Homo sapiens Ribosome biogenesis protein NOP53 (GLTSCR2)

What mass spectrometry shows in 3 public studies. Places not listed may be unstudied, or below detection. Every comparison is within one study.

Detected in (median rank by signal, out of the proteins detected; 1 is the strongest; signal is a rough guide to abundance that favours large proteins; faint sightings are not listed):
LM2 cells: no. 2800 of 7400 (1 study)
T24 cells: no. 3400 of 5700 (1 study)

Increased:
Plasmax vs DMEM culture medium [human MDA-MB-231BR breast cancer cells]: quantified only in Plasmax (n=3)